## TG O-20:0_18:1_18:2

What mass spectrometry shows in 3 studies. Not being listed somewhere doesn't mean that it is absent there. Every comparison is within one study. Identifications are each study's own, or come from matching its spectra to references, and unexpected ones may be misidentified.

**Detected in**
- kidney (Mus musculus): 1 study
- small intestine (Mus musculus): 1 study
- liver (Mus musculus): 1 study
- liver tumor (Mus musculus): 1 study

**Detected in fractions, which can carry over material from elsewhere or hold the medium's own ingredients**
- heart, mitochondria (Mus musculus): 1 study